# Ugt1a10 (UDP-glucuronosyltransferase) in Mus musculus

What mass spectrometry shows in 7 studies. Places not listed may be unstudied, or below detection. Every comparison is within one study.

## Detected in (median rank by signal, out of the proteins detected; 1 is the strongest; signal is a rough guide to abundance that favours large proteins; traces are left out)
* kidney (Mus musculus with Mouse kidney parvovirus) [no. 880 of 2100 (1 study)]
* kidney [no. 2700 of 4300 (5 studies, 1000 to 3700)]

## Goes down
* kidney of adult mice; unilateral ureteral obstruction vs sham operation: 14-fold (n=5)
* livers of adult female mice after 24 h fasting; hepatocyte Tsc1 knockout vs wild type: 1.8-fold (n=4)
* livers of adult female mice after 24 h fasting; hepatocyte Tsc1 knockout with RagA GTP vs wild type: 2.6-fold (n=4)